Trypanosoma brucei Tb927.11.10560 eukaryotic translation initiation factor 4 gamma 4 [Tb927.11.10560:mRNA-p1]

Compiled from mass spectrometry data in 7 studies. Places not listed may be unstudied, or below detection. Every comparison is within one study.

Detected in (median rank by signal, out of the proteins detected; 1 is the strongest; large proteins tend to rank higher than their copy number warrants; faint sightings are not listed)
- bloodstream form: rank 600 of 3900 (1 study)
- cultured cells: rank 740 of 3700 (4 studies, 490 to 780)

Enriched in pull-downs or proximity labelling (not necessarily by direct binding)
- PABP1-TurboID pull-down vs untagged wild-type control, in streptavidin pull-downs of biotinylated proteins from Trypanosoma brucei bloodstream-form cells: quantified only in PABP1 bait (n=3)
- eYFP-EIF4E3 pull-down vs eYFP-DRBD4 negative control, in anti-GFP pull-downs from procyclic Trypanosoma brucei cells expressing eYFP-tagged proteins: quantified only in EIF4E3 bait (n=2)